== Acyl-coenzyme A thioesterase 1 (Acot1) in Mus musculus ==

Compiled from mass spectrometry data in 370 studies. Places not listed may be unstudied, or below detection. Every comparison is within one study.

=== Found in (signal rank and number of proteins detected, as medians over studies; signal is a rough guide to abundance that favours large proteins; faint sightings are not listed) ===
peripheral nerve  no. 200 of 2900 (1 study)
alveolar type 2 cells  no. 240 of 3700 (1 study)
cortical cultures  no. 300 of 4200 (1 study)
cortical cultures (Mus musculus with Human alphaherpesvirus 1)  no. 330 of 4100 (1 study)
splenic red pulp macrophages  no. 470 of 6400 (1 study)
Hoxb8 progenitor cells  no. 430 of 4800 (1 study)
spinal cord stem cell cultures  no. 460 of 4900 (1 study)
kidney  no. 500 of 5100 (26 studies, middle half 320 to 1000)
kidney glomerulus  no. 670 of 8800 (1 study)
reprogrammed hepatocytes  no. 450 of 3800 (1 study)
pancreatic epithelial cells  no. 540 of 5400 (1 study)
cortico-hippocampal neurons  no. 460 of 3800 (1 study)
kidney cortex  no. 330 of 1800 (1 study)
hematopoietic progenitor cells  no. 660 of 6600 (1 study)
sublingual gland  no. 530 of 3900 (1 study)
glomerulus  no. 570 of 4200 (3 studies, 390 to 700)
abscess interface (Mus musculus with Staphylococcus aureus)  no. 470 of 2200 (1 study)
Hoxb8-derived neutrophils  no. 640 of 3900 (1 study)
kidney abscess (Mus musculus with Staphylococcus aureus)  no. 470 of 2100 (1 study)
thoracic aorta  no. 950 of 7900 (1 study)
cochlea  no. 390 of 1300 (1 study)
neural stem cells  no. 700 of 4000 (3 studies, 430 to 4200)
spinal cord neural stem cells  no. 810 of 5400 (1 study)
brown adipose tissue  no. 750 of 4700 (5 studies, 200 to 1900)
neural progenitor cells  no. 550 of 2400 (3 studies, 130 to 1800)
nucleus pulposus  no. 750 of 4300 (1 study)
cerebellum  no. 810 of 4800 (4 studies, 590 to 1000)
embryonic cerebral cortex  no. 930 of 6200 (2 studies, 810 to 1000)
forebrain  no. 820 of 4700 (2 studies, 390 to 1200)
immortalized macrophages  no. 840 of 4900 (1 study)
microglia  no. 930 of 5500 (4 studies, 830 to 1200)
sciatic nerve  no. 720 of 3300 (3 studies, 210 to 1400)
blood plasma  no. 640 of 2400 (1 study)
submandibular gland  no. 840 of 3900 (1 study)
nucleus accumbens  no. 1000 of 5400 (1 study)
cardiomyocytes  no. 1100 of 5800 (2 studies, 130 to 2000)
astrocytes  no. 1200 of 6800 (2 studies, 520 to 1800)
left ventricle  no. 990 of 4900 (4 studies, 280 to 1300)
saliva  no. 740 of 2700 (1 study)
right ventricle  no. 990 of 4800 (4 studies, 250 to 1500)
thymus  no. 1300 of 7900 (2 studies, 980 to 1600)
liver  no. 950 of 4300 (77 studies, middle half 530 to 1400)
suprachiasmatic nucleus  no. 570 of 1500 (1 study)
quadriceps muscle  no. 830 of 3100 (1 study)
testis  no. 1300 of 7200 (3 studies, 870 to 2800)
retinal progenitor cells  no. 1000 of 4700 (1 study)
embryonic heart ventricle  no. 340 of 500 (1 study)
prostate  no. 860 of 3100 (2 studies, 720 to 1000)
skin  no. 1100 of 5100 (2 studies, 640 to 1600)
cortical thymic epithelial cells  no. 870 of 2900 (1 study)
hypothalamus  no. 1200 of 6000 (5 studies, 1000 to 1400)
hippocampal slice culture  no. 680 of 1800 (1 study)
AML12 cells  no. 1000 of 3900 (2 studies, 900 to 1200)
NIH-3T3 cells  no. 1300 of 5700 (3 studies, 990 to 3500)
hepatocytes  no. 1300 of 5500 (2 studies, 360 to 2300)
spinal cord  no. 1000 of 3400 (4 studies, 750 to 1300)
hippocampus  no. 1200 of 4500 (25 studies, middle half 1000 to 2000)
fetal liver HSPCs  no. 1200 of 3800 (1 study)
jejunum  no. 1100 of 3300 (2 studies, 760 to 1400)
brainstem  no. 1300 of 5000 (2 studies, 860 to 1800)
forepaw  no. 1200 of 3500 (1 study)
Hoxb8-derived macrophages  no. 1400 of 5100 (2 studies, 1400 to 1500)
cerebral cortex  no. 1600 of 6600 (9 studies, middle half 1500 to 1900)
back skin  no. 1200 of 3600 (1 study)
pancreatic cancer organoids  no. 1500 of 5100 (1 study)
striatum  no. 1500 of 5400 (6 studies, 1200 to 2000)
posterior presomitic mesoderm  no. 1800 of 7400 (1 study)
granulosa cells  no. 1200 of 3200 (1 study)
iKras PDAC cells  no. 1500 of 5100 (1 study)
head  no. 1600 of 5800 (1 study)
brain  no. 1600 of 5300 (28 studies, middle half 1300 to 2100)
embryo  no. 1600 of 5700 (1 study)
colon  no. 2000 of 8800 (3 studies, 640 to 4400)
kidney tubules  no. 1700 of 6100 (2 studies, 320 to 3100)
intestinal organoids  no. 1600 of 5300 (2 studies, 980 to 2300)
kidney (Mus musculus with Mouse kidney parvovirus)  no. 1000 of 2100 (1 study)
somites  no. 1900 of 7500 (1 study)
lung  no. 1600 of 5000 (15 studies, middle half 710 to 2500)
left atrium  no. 1700 of 5500 (1 study)
anterior presomitic mesoderm  no. 2000 of 7500 (1 study)
spleen  no. 2100 of 8100 (5 studies, 880 to 4900)
peritoneal macrophages  no. 2000 of 6800 (1 study)
hippocampal CA pyramidal cell layer  no. 1500 of 3800 (1 study)
midbrain  no. 1700 of 5100 (1 study)
LM3 cells  no. 1800 of 5800 (1 study)
right atrium  no. 1800 of 5500 (1 study)
neural retina  no. 2000 of 6200 (2 studies, 1700 to 2200)
cortex  no. 1600 of 4200 (3 studies, 1500 to 1700)
alveolar macrophages  no. 1600 of 4000 (1 study)
prefrontal cortex  no. 2000 of 6200 (3 studies, 1200 to 4300)
bone marrow neutrophils  no. 1700 of 4200 (1 study)
heart  no. 1700 of 4200 (18 studies, middle half 1000 to 2200)
dentate gyrus granule cell layer  no. 1600 of 3700 (1 study)
3T3-L1 adipocytes  no. 1500 of 3000 (1 study)
heart infarct border zone  no. 1500 of 2900 (1 study)
lung fibroblasts  no. 2300 of 7100 (1 study)
ovary  no. 2300 of 6900 (2 studies, 770 to 3900)
retina  no. 2400 of 7300 (3 studies, 2300 to 3600)
bone marrow inflammatory monocytes  no. 2300 of 6700 (1 study)
gastruloids  no. 2100 of 5000 (1 study)
hippocampal graft (Homo sapiens with Mus musculus)  no. 2600 of 7600 (1 study)
immortalized bone marrow-derived macrophages  no. 2000 of 4400 (1 study)
colon (Mus musculus with Citrobacter rodentium)  no. 2200 of 4700 (1 study)
corpus callosum  no. 2300 of 5100 (2 studies, 1400 to 3100)
cortical neurons  no. 2500 of 6500 (4 studies, 1400 to 2900)
brain endothelial cells  no. 2100 of 4300 (3 studies, 2000 to 2700)
epididymal white adipose tissue  no. 2200 of 4600 (2 studies)
cultured hippocampal neurons  no. 2100 of 4400 (1 study)
Hoxb8-FL cells  no. 1700 of 2600 (1 study)
blood progenitor cells  no. 3000 of 8300 (1 study)
tail tendon  no. 1600 of 2300 (1 study)
Purkinje cells  no. 1700 of 2600 (1 study)
frontal cortex  no. 2300 of 4200 (1 study)
lung neutrophils  no. 2300 of 4000 (2 studies, 1900 to 2600)
heart left ventricle  no. 2500 of 4600 (4 studies, 500 to 3400)
embryonic stem cells  no. 2800 of 5700 (10 studies, middle half 2300 to 3000)
cortical GFP-negative cells  no. 2100 of 3200 (1 study)
stomach  no. 3300 of 7700 (3 studies, 1700 to 4500)
B16-F10 cells  no. 3300 of 7400 (1 study)
sperm  no. 2600 of 4600 (2 studies, 2300 to 2900)
subcutaneous adipose tissue  no. 3000 of 6200 (2 studies, 600 to 5500)
soleus muscle  no. 2700 of 5000 (2 studies, 2600 to 2900)
visceral adipose tissue  no. 3100 of 6300 (2 studies, 770 to 5500)
MII oocytes  no. 3000 of 5200 (2 studies, 2600 to 3300)
late 2-cell embryo  no. 3000 of 5200 (2 studies, 3000 to 3100)
mIMCD-3 cells  no. 2900 of 4700 (1 study)
spermatogonia  no. 3700 of 7300 (1 study)
diaphragm  no. 3500 of 6100 (1 study)
Paneth cells (Mus musculus with Salmonella enterica)  no. 3000 of 4600 (1 study)
late 1-cell embryo  no. 3200 of 5200 (2 studies, 3200 to 3300)
cardiac outflow tract  no. 3800 of 6200 (1 study)
CD8+ T cells  no. 4300 of 7900 (1 study)
hippocampal neurons  no. 4500 of 8000 (1 study)
B16 cells  no. 3800 of 5600 (1 study)
thalamus  no. 4800 of 8800 (1 study)
proximal colon  no. 4000 of 5900 (1 study)
Hepa 1-6 cells  no. 4800 of 7800 (1 study)
C2C12 cells  no. 4600 of 7200 (1 study)
glomeruli  no. 6500 of 9700 (1 study)

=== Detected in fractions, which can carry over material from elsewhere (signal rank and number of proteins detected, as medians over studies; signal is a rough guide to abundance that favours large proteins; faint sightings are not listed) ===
cortical cultures, culture medium (Mus musculus with Human alphaherpesvirus 1)  no. 170 of 2600 (1 study)
cortical cultures, culture medium  no. 230 of 2500 (1 study)
bone marrow, membranes  no. 530 of 8500 (1 study)
liver, post-nuclear supernatant  no. 410 of 3800 (1 study)
liver, membranes  no. 460 of 3500 (1 study)
astrocytes, culture medium  no. 580 of 3400 (1 study)
reprogrammed hepatocytes, culture medium  no. 450 of 1700 (1 study)
liver, cytoplasm  no. 960 of 6600 (1 study)
hippocampus, synaptosomes  no. 860 of 5000 (1 study)
striatum, synaptosomes  no. 1300 of 7800 (1 study)
striatum synaptosomes, synaptosomes  no. 740 of 2500 (1 study)
brain, synaptoneurosomes  no. 1000 of 4300 (1 study)
hippocampus, cytosol  no. 1900 of 7800 (1 study)
bone marrow, cytoplasm  no. 1800 of 7300 (1 study)

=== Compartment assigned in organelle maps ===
cytoplasm  liver

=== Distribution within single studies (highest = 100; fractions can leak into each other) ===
right ventricle 100, left ventricle 60, left atrium 18, right atrium 15
kidney 100, lung 9
kidney 100, liver 54, brain 28
fractions of neural stem cells: cytosol 100, whole 48, nucleus 11

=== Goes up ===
high-fat diet vs normal chow diet — interscapular brown adipose tissue of mice — 1.5× (n=4)
12 weeks high-fat diet vs chow diet, in wild type — brown adipose tissue of mice — 1.8× (n=4)
ZNG1 mutant vs wild type, both with Beng50 — cultured mouse cells with mutant ZNG1 vs cultured mouse cells with wild-type ZNG1 — 1.8× (n=4)
48 h of epiblast-like cell induction vs untreated — mouse embryonic stem cells (E14TG2a) differentiated towards epiblast-like cells — 1.9× (n=4)
72 h of epiblast-like cell induction vs untreated — mouse embryonic stem cells (E14TG2a) differentiated towards epiblast-like cells — 2.6× (n=4)
epiblast-like cells (48 h differentiation) vs naive embryonic stem cells, both wild type — epiblast-like cells differentiated for 48 h from mouse J1 embryonic stem cells vs naive mouse J1 embryonic stem cells cultured in 2i/LIF — 2.1× (n=3)
72 h vs 0 h — mouse embryonic stem cell-derived gastruloids — 1.5× (n=3)
96 h vs 0 h — mouse embryonic stem cell-derived gastruloids — 1.6× (n=3)
medium from Atg7 knockout adipocytes vs medium from wild type adipocytes, both on high-fat diet — medium conditioned for 24 h by gonadal white adipose tissue adipocytes from high-fat-diet-fed mice — 2.1× (n=4)
MCD knockout vs wild type — heart of mice — 1.6× (n=3)
differentiated enterocyte-like state (Wnt inhibition with IWP-2) vs crypt-like state (Wnt stimulation with CHIR99021) — mini-gut organoids grown from mouse Lgr5+ intestinal stem cells in Matrigel — 3.1× (n=3)
differentiated (Wnt inhibition, IWP-2) vs crypt-like (Wnt stimulation, CHIR99021) — mini-gut organoids grown in Matrigel from mouse Lgr5+ intestinal stem cells — 3.1× (n=3)
30% caloric restriction vs ad libitum feeding, both with vehicle — kidney of adult male C57Bl6 mice — 1.7× (n=5)
high-fat diet and L-NAME vs standard chow diet — left ventricle of adult mice — 2× (n=5)
high-fat diet, L-NAME and chronic hypoxia vs standard chow diet — left ventricle of adult mice — 1.7× (n=5)
Coasy ASO vs control ASO, both on CDAHFD — liver of mice — 4.6× (n=6)
IMT vs vehicle, both on a chow diet — liver tissue of adult male C57BL/6N mice on a chow diet — 2× (n=3)
IMT vs vehicle, both on a high-fat diet — liver tissue of adult male C57BL/6N mice on a high-fat diet — 2.6× (n=3)
high-fat diet vs chow diet, both vehicle-treated — liver tissue of adult male C57BL/6N mice on a high-fat diet vs liver tissue of adult male C57BL/6N mice on a chow diet — 1.8× (n=3)
high-fat diet alternating with ketogenic diet vs high-fat diet alone — liver of adult male C57BL/6J mice — 2× (n=2)
4 weeks vs 1 week of age — liver of C57BL/6J mice — 1.6× (n=10)
lanifibranor (30 mg/kg, 21 days) vs vehicle — liver of female Lal-/- (lysosomal acid lipase-deficient) mice — 16× (n=4)
liver-specific Lonp1 knockout vs wild type — liver of mice — 2.4× (n=3)
p62 T352A knock-in vs p62 wild type, both with hepatocyte Atg7 knockout — cytoplasmic fraction of livers from 3-month-old C57BL/6 mice — 11×
Ndufs4 knockout vs non-targeting control — allograft tumors of mouse melanoma cells grown in C57BL/6 mice — 1.8× (n=4)
high-fat diet and L-NAME vs standard chow diet — right ventricle of adult mice — 2× (n=4)
CAG-TFAM overexpression vs control — skeletal muscle of C57BL/6N mice — 6.9× (n=4)
dietary restriction vs ad libitum feeding — small intestinal crypts of young mice — 1.9× (n=4)
Mov10l1 conditional knockout vs littermate control — testes of adult mice — 1.7× (n=5)

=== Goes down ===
4 weeks vs 1 week of age — brain of C57BL/6J mice — 2.8× (n=9)
germline Ucp1 knockout vs wild type — brown adipose tissue of adult mice — 1.6× (n=8)
2i + LIF medium vs serum + LIF medium — 46C mouse embryonic stem cells — 1.7× (n=2)
cardiac-specific Cox10 knockout vs wild type — heart of young mice — 1.7× (n=5)
Rbm20 P635L knock-in vs wild type — NP-40 soluble fraction of left ventricles of 14-17 week old mice — 2.5× (n=6)
Rbm20 R636Q knock-in vs wild type — NP-40 soluble fraction of left ventricles of 14-17 week old mice — 2.1× (n=6)
Kdm5b knockout pool vs wild type — immortalized adult-derived mouse microglial (IMG) cells — 1.6× (n=3)
Pam3CSK4 (100 ng/mL, 6 h) vs untreated — immortalized bone-marrow-derived macrophages from mice — 1.6× (n=3)
extracellular Kdo2-lipid A (1 ng/mL, 24 h) vs untreated — immortalized bone-marrow-derived macrophages from mice — 1.7× (n=3)
Pam3CSK4 priming then transfected lipid IVa vs untreated — immortalized bone-marrow-derived macrophages from mice — 2.1× (n=3)
wild-type Citrobacter rodentium infection vs uninfected — intestinal epithelial cells isolated from the colon of mice — 1.5× (n=2)
Foxn1 overexpression vs GFP control, both in hypoxia — cultured mouse keratinocytes co-cultured with dermal fibroblasts — 1.8×
unilateral ureteral obstruction vs sham operation — kidney of adult mice — 3.8× (n=5)
DEN-induced tumor vs nontumor tissue of DEN-treated mice — mitochondria isolated from liver of adult C3H/HeJ mice — 6.2× (n=9)
Apc/Smad4 intestinal cancer cachexia vs wild-type littermates, females — liver of C57BL/6N-background mice — 2.4× (n=2)
Apc/Smad4 intestinal cancer cachexia vs wild-type littermates, males — liver of C57BL/6N-background mice — 2× (n=2)
SEKI melanoma xenograft cachexia vs tumour-free controls, females — liver of BALB/c nude mice — 2.8× (n=2)
SEKI melanoma xenograft cachexia vs tumour-free controls, males — liver of BALB/c nude mice — 1.5× (n=2)
Fbxl4 knockout vs wild type — liver of 1-year-old mice — 1.5× (n=3)
hepatocyte Tsc1 knockout vs wild type — livers of adult female mice after 24 h fasting — 1.8× (n=4)
hepatocyte Tsc1 knockout with RagA GTP vs wild type — livers of adult female mice after 24 h fasting — 3.9× (n=4)
advanced NASH (fibrotic) vs normal — liver of mice — 2.6× (n=8)
hepatocyte-specific Atg7 knockout vs control — cytoplasmic fraction of livers from 3-month-old C57BL/6 mice — 9.7×
C26 tumour-bearing cachexia vs PBS control, both vehicle-treated — liver of adult male CD2F1 mice — 5.6× (n=4)
long-acting glucagon analogue vs vehicle, chow diet — liver of mice — 2× (n=4)
bleomycin (21 days) vs PBS, in wild type — lung of adult C57BL/6J mice — 1.3× (n=3)
Pkp2 conditional knockout vs control — right ventricle of mice — 1.8× (n=5)
chronic hypoxia vs standard chow diet (normoxia) — right ventricle of adult mice — 1.6× (n=4)
imiquimod with vehicle gel vs vehicle gel only — back skin of adult mice — 1.8× (n=6)
zygotene vs leptotene spermatocytes — sorted male germ cells from mouse testis — 2.4× (n=3)
4 weeks vs 1 week of age — spleen of C57BL/6J mice — 1.6× (n=10)
high-fat diet vs control diet — visceral white adipose tissue of adult male C57BL/6 mice — 1.9× (n=6)

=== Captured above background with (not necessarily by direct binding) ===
astrocyte TurboID pull-down vs tdTomato control pull-down, both PBS-injected — streptavidin pull-downs of biotinylated proteins from cortex of adult mice with astrocyte-specific AAV expression — 3× (n=3)
astrocyte TurboID pull-down vs tdTomato control pull-down, both LPS-injected — streptavidin pull-downs of biotinylated proteins from cortex of adult mice with astrocyte-specific AAV expression — 4.4× (n=3)

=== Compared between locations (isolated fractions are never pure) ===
GFP-positive interneurons vs GFP-negative cells, both from sham mice — Mus musculus — 1.6× higher (n=6)
kidney vs brain — Mus musculus — 3.5× higher (n=2)
kidney vs liver, ZT7 — Mus musculus nuclear extract — 2.7× higher (n=3)
abscess vs cortex, 10 days post infection — Mus musculus — 7.2× lower (n=2)
left atrium vs left ventricle — heart tissue of mice — 3.4× lower (n=3)
lobule layer 8 vs lobule layer 1 — hepatocytes sorted by CD73 and E-cadherin from mouse liver — 8.6× lower (n=5)
liver vs brain — Mus musculus — 1.9× higher (n=2)
lung vs kidney — Mus musculus — 13× lower (n=3)
lung vs liver, ZT7 — Mus musculus nuclear extract — 2.1× higher (n=3)
nucleus vs whole cell input — mouse neural stem cells — 4.5× lower (n=4)
nucleus vs cytosol — mouse neural stem cells — 9.6× lower (n=4)
right atrium vs right ventricle — heart tissue of mice — 5.9× lower (n=3)

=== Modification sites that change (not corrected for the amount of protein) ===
S416 phosphorylation (O55137): long-acting glucagon analogue vs vehicle, chow diet — liver of mice — 3× lower (n=4)
S416 phosphorylation (O55137): Fgfr2 lacking exon 18 vs full-length Fgfr2 — mouse NMuMG mammary epithelial cells stably expressing the indicated construct — 1.6× lower (n=4)
S56 phosphorylation (O55137): Dp1Tyb (three Dyrk1a copies) vs Dp1Tyb with Dyrk1a reduced to two copies — embryonic hearts of E13.5 mice — 1.4× higher (n=5)
S56 phosphorylation (O55137): 450 mOsm/l medium vs 350 mOsm/l control, both at 37 °C — quiescent primary lung fibroblasts from mice, grown to confluence in culture — 1.4× higher (n=2)
S56 phosphorylation (O55137): 32 °C vs 37 °C, both in 350 mOsm/l medium — quiescent primary lung fibroblasts from mice, grown to confluence in culture — 1.5× lower (n=2)
S56 phosphorylation (O55137): Fgfr2 lacking exon 18 overexpression vs GFP — mouse NMuMG mammary epithelial cells stably expressing the indicated construct — 1.9× lower (n=4)
S56 phosphorylation (O55137): Fgfr2 lacking exon 18 vs full-length Fgfr2 — mouse NMuMG mammary epithelial cells stably expressing the indicated construct — 1.9× lower (n=4)